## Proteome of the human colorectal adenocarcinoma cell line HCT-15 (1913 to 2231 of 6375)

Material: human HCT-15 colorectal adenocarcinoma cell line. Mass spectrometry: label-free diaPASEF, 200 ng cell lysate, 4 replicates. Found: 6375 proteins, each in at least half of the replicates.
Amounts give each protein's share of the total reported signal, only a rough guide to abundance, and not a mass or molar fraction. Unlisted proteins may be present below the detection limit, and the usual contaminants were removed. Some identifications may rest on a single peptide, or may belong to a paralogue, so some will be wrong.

| Gene | Share (ppm) | Detected in |
| --- | --- | --- |
| NDUFS4 | 65 | 4/4 |
| CISD2 | 65 | 4/4 |
| ARF4 | 64 | 4/4 |
| BMERB1 | 64 | 4/4 |
| C8orf82 | 64 | 4/4 |
| GOLGA5 | 64 | 4/4 |
| SHARPIN | 64 | 4/4 |
| BRD4 | 64 | 4/4 |
| WASHC2A | 64 | 4/4 |
| MAZ | 64 | 4/4 |
| SEC61G | 64 | 4/4 |
| DCP1B | 64 | 4/4 |
| CACUL1 | 64 | 4/4 |
| CNOT4 | 64 | 4/4 |
| ULBP1 | 64 | 4/4 |
| ADGRG6 | 64 | 4/4 |
| RAB18 | 64 | 4/4 |
| SMS | 64 | 4/4 |
| PRSS8 | 63 | 4/4 |
| CNDP2 | 63 | 4/4 |
| DCTD | 63 | 4/4 |
| REPS2 | 63 | 4/4 |
| NT5E | 63 | 4/4 |
| CDKN2D | 63 | 4/4 |
| HOOK3 | 63 | 4/4 |
| S100A2 | 63 | 4/4 |
| UNC119B | 63 | 4/4 |
| FAM89A | 63 | 4/4 |
| CDC42EP2 | 63 | 4/4 |
| HABP4 | 63 | 4/4 |
| MRPL19 | 62 | 4/4 |
| TMEM51 | 62 | 4/4 |
| PLEC | 62 | 4/4 |
| PSMD1 | 62 | 4/4 |
| RPRD1A | 62 | 4/4 |
| FAM168B | 62 | 4/4 |
| DDX6 | 62 | 4/4 |
| ECHS1 | 62 | 4/4 |
| DNAJC5 | 62 | 4/4 |
| PPAT | 62 | 4/4 |
| TAGLN | 62 | 4/4 |
| GOLGA1 | 62 | 4/4 |
| UBA2 | 62 | 4/4 |
| PES1 | 62 | 4/4 |
| WDR12 | 62 | 4/4 |
| OXCT1 | 62 | 4/4 |
| TAF6 | 62 | 4/4 |
| YAE1 | 62 | 4/4 |
| LRPPRC | 62 | 4/4 |
| NBDY | 62 | 4/4 |
| PSMB7 | 62 | 4/4 |
| EIF3E | 62 | 4/4 |
| KARS1 | 62 | 4/4 |
| SAP30 | 62 | 4/4 |
| ANXA6 | 62 | 4/4 |
| MID1IP1 | 62 | 4/4 |
| WASH3P/WASH2P | 62 | 4/4 |
| RAP2B | 61 | 4/4 |
| EIF3A | 61 | 4/4 |
| TFAP4 | 61 | 4/4 |
| UQCR11 | 61 | 4/4 |
| MYO1B | 61 | 4/4 |
| RPS15 | 61 | 4/4 |
| SLC4A1AP | 61 | 4/4 |
| ERLIN1 | 61 | 4/4 |
| HDAC2 | 61 | 4/4 |
| PIN1 | 61 | 4/4 |
| KGD4 | 61 | 4/4 |
| DCUN1D3 | 61 | 4/4 |
| NOP16 | 61 | 4/4 |
| CCAR2 | 61 | 4/4 |
| RBM7 | 61 | 4/4 |
| SYNE4 | 61 | 4/4 |
| GABARAPL2 | 61 | 4/4 |
| RERE | 61 | 4/4 |
| NAB2 | 60 | 4/4 |
| P4HA1 | 60 | 4/4 |
| TUFT1 | 60 | 4/4 |
| CDKN1B | 60 | 4/4 |
| CENPH | 60 | 4/4 |
| OS9 | 60 | 4/4 |
| PKIG | 60 | 4/4 |
| CTSC | 60 | 4/4 |
| BOD1 | 60 | 4/4 |
| HDHD3 | 60 | 4/4 |
| DNM1L | 60 | 4/4 |
| STAU1 | 60 | 4/4 |
| KPNA4 | 60 | 4/4 |
| METTL26 | 60 | 4/4 |
| TOM1L2 | 59 | 4/4 |
| VMA21 | 59 | 4/4 |
| OXLD1 | 59 | 4/4 |
| EMC8 | 59 | 4/4 |
| RBM39 | 59 | 4/4 |
| NDUFB7 | 59 | 4/4 |
| APMAP | 59 | 4/4 |
| NFKBIE | 59 | 4/4 |
| ATP5IF1 | 59 | 4/4 |
| C19orf12 | 59 | 4/4 |
| SCRN1 | 59 | 4/4 |
| HSPA4L | 59 | 4/4 |
| PSMD11 | 59 | 4/4 |
| UBTD2 | 59 | 4/4 |
| EGLN1 | 59 | 4/4 |
| FKBP9 | 58 | 4/4 |
| SART1 | 58 | 4/4 |
| PSMD2 | 58 | 4/4 |
| CDKN2B | 58 | 4/4 |
| ADAM9 | 58 | 4/4 |
| NDRG1 | 58 | 4/4 |
| CASP7 | 58 | 4/4 |
| RAP1A | 58 | 4/4 |
| PSMG3 | 58 | 4/4 |
| TNPO1 | 58 | 4/4 |
| MTHFD1L | 58 | 4/4 |
| SSR4 | 58 | 4/4 |
| LUC7L3 | 57 | 4/4 |
| TAB1 | 57 | 4/4 |
| RAB5C | 57 | 4/4 |
| WWTR1 | 57 | 4/4 |
| PFN3 | 57 | 4/4 |
| PRPF40A | 57 | 4/4 |
| SCLY | 57 | 4/4 |
| AATF | 57 | 4/4 |
| ADSS2 | 57 | 4/4 |
| GSTK1 | 57 | 4/4 |
| EPRS1 | 57 | 4/4 |
| FDXR | 57 | 4/4 |
| ETHE1 | 57 | 4/4 |
| TAF8 | 57 | 4/4 |
| FLNC | 57 | 4/4 |
| FAM184A | 57 | 4/4 |
| BCAR1 | 57 | 4/4 |
| BUB3 | 57 | 4/4 |
| KXD1 | 57 | 4/4 |
| NUP35 | 56 | 4/4 |
| C2orf49 | 56 | 4/4 |
| TSPYL1 | 56 | 4/4 |
| FKBP14 | 56 | 4/4 |
| MECR | 56 | 4/4 |
| EDEM3 | 56 | 4/4 |
| ARL6IP4 | 56 | 4/4 |
| RPL18A | 56 | 4/4 |
| PYGO2 | 56 | 4/4 |
| RNPS1 | 56 | 4/4 |
| ACTR3 | 56 | 4/4 |
| AJUBA | 56 | 4/4 |
| NOB1 | 56 | 4/4 |
| SIAE | 56 | 4/4 |
| FOXJ2 | 56 | 4/4 |
| PNISR | 56 | 4/4 |
| SH3BP1 | 56 | 4/4 |
| UGGT1 | 56 | 4/4 |
| NOTCH1 | 55 | 4/4 |
| FBL | 55 | 4/4 |
| NUDT1 | 55 | 4/4 |
| SGF29 | 55 | 4/4 |
| ANKRD49 | 55 | 4/4 |
| SPCS3 | 55 | 4/4 |
| PBXIP1 | 55 | 4/4 |
| MRPL41 | 55 | 4/4 |
| RPN1 | 55 | 4/4 |
| PSMA4 | 55 | 4/4 |
| PDCD4 | 55 | 4/4 |
| PRPF19 | 55 | 4/4 |
| MED31 | 55 | 4/4 |
| NQO1 | 55 | 4/4 |
| ATF7 | 55 | 4/4 |
| PYCR1 | 55 | 4/4 |
| UBE2D1/UBE2D4 | 55 | 4/4 |
| RARS1 | 55 | 4/4 |
| TLE1 | 55 | 4/4 |
| LNPEP | 55 | 4/4 |
| FAM171A1 | 55 | 4/4 |
| RRS1 | 55 | 4/4 |
| PM20D2 | 55 | 4/4 |
| SPC25 | 55 | 4/4 |
| DARS1 | 55 | 4/4 |
| ATP5PB | 55 | 4/4 |
| FAM162A | 55 | 4/4 |
| GOPC | 55 | 4/4 |
| RTCB | 55 | 4/4 |
| POLR2C | 54 | 4/4 |
| CYB5R2 | 54 | 4/4 |
| ITFG1 | 54 | 4/4 |
| MAN2B2 | 54 | 4/4 |
| HNRNPA0 | 54 | 4/4 |
| CPNE1 | 54 | 4/4 |
| ADH5 | 54 | 4/4 |
| PDP1 | 54 | 4/4 |
| HAGH | 54 | 4/4 |
| NGFR | 54 | 4/4 |
| RAB6A | 54 | 4/4 |
| SOX8 | 54 | 4/4 |
| SLC16A1 | 54 | 4/4 |
| CORO1B | 54 | 4/4 |
| EHMT1 | 54 | 4/4 |
| NFYA | 54 | 4/4 |
| NPC1 | 54 | 4/4 |
| COQ8A | 53 | 4/4 |
| STRN3 | 53 | 4/4 |
| ADO | 53 | 4/4 |
| COPS5 | 53 | 4/4 |
| TUBB3 | 53 | 4/4 |
| NAPA | 53 | 4/4 |
| PLEKHF1 | 53 | 4/4 |
| RAB8A | 53 | 4/4 |
| ZNF655 | 53 | 4/4 |
| PSMB1 | 53 | 4/4 |
| SPA17 | 53 | 4/4 |
| POLR1H | 53 | 4/4 |
| LENG1 | 53 | 4/4 |
| MRPL17 | 53 | 4/4 |
| NSMCE2 | 53 | 4/4 |
| NUBP2 | 53 | 4/4 |
| OR4K3 | 53 | 3/4 |
| EIF4EBP1 | 53 | 4/4 |
| NCOR2 | 53 | 4/4 |
| EDC3 | 53 | 4/4 |
| OTUD6B | 53 | 4/4 |
| GALNS | 53 | 4/4 |
| WDR77 | 53 | 4/4 |
| MCM3 | 53 | 4/4 |
| TTC19 | 53 | 4/4 |
| STXBP4 | 53 | 4/4 |
| SEL1L | 53 | 4/4 |
| TAF9B | 53 | 4/4 |
| NT5C | 52 | 4/4 |
| TNFRSF12A | 52 | 4/4 |
| CIC | 52 | 4/4 |
| ATAD3A | 52 | 4/4 |
| TIMM44 | 52 | 4/4 |
| NAGA | 52 | 4/4 |
| RPL30 | 52 | 4/4 |
| PAIP2B | 52 | 4/4 |
| CHCHD1 | 52 | 4/4 |
| ERGIC3 | 52 | 4/4 |
| HEXIM2 | 52 | 4/4 |
| PLAUR | 52 | 4/4 |
| AHNAK2 | 52 | 4/4 |
| TSNAX | 52 | 4/4 |
| RRM2 | 52 | 4/4 |
| ZMYM3 | 52 | 4/4 |
| TSG101 | 52 | 4/4 |
| IMPA1 | 52 | 4/4 |
| ACBD7 | 51 | 4/4 |
| AAGAB | 51 | 4/4 |
| NDUFA6 | 51 | 4/4 |
| EIF1 | 51 | 4/4 |
| PDLIM3 | 51 | 4/4 |
| GLA | 51 | 4/4 |
| RNF25 | 51 | 4/4 |
| RMI2 | 51 | 4/4 |
| CCDC86 | 51 | 4/4 |
| AP1AR | 51 | 4/4 |
| ALDH9A1 | 51 | 4/4 |
| ATRAID | 51 | 4/4 |
| MICA | 51 | 4/4 |
| SDHA | 51 | 4/4 |
| CST3 | 51 | 4/4 |
| ATF2 | 51 | 4/4 |
| PPP3CA | 51 | 4/4 |
| CCDC47 | 51 | 4/4 |
| EIF3L | 51 | 4/4 |
| MYOF | 51 | 4/4 |
| VHL | 50 | 4/4 |
| UBE2E3/UBE2E2 | 50 | 4/4 |
| GSR | 50 | 4/4 |
| YTHDF1 | 50 | 4/4 |
| ILF2 | 50 | 4/4 |
| HSPA13 | 50 | 4/4 |
| POMK | 50 | 4/4 |
| PSMG4 | 50 | 4/4 |
| BCL9 | 50 | 4/4 |
| TAF12 | 50 | 4/4 |
| XIAP | 50 | 4/4 |
| PPP1R7 | 50 | 4/4 |
| SLC25A10 | 50 | 4/4 |
| RBFOX2 | 50 | 4/4 |
| COMMD2 | 50 | 4/4 |
| MEX3D | 50 | 4/4 |
| WDR33 | 50 | 4/4 |
| RFXAP | 50 | 4/4 |
| ERBB2 | 50 | 4/4 |
| KAZN | 50 | 4/4 |
| FKBP7 | 49 | 4/4 |
| C1orf50 | 49 | 4/4 |
| XRCC5 | 49 | 4/4 |
| POLD4 | 49 | 4/4 |
| GGPS1 | 49 | 4/4 |
| KHDC4 | 49 | 4/4 |
| CSE1L | 49 | 4/4 |
| PHAX | 49 | 4/4 |
| ZMYND8 | 49 | 4/4 |
| ARK2N | 49 | 4/4 |
| LAMA3 | 49 | 4/4 |
| GCFC2 | 49 | 4/4 |
| MEGF9 | 49 | 4/4 |
| MRM3 | 48 | 4/4 |
| COA3 | 48 | 4/4 |
| ANKMY2 | 48 | 4/4 |
| BAG1 | 48 | 4/4 |
| PPP1R8 | 48 | 4/4 |
| DNAAF2 | 48 | 4/4 |
| RAB11FIP1 | 48 | 4/4 |
| PLS1 | 48 | 4/4 |
| SYNGR2 | 48 | 4/4 |
| SCRIB | 48 | 4/4 |
| NIT2 | 48 | 4/4 |
| SCAMP2 | 48 | 4/4 |
| GOLIM4 | 48 | 4/4 |
| MYO1C | 48 | 4/4 |
| SEC31A | 48 | 4/4 |
| TSPAN3 | 48 | 4/4 |
| GRWD1 | 48 | 4/4 |
| SNX15 | 48 | 4/4 |
| GNG7 | 48 | 4/4 |
| EHMT2 | 48 | 4/4 |
| CCDC90B | 48 | 4/4 |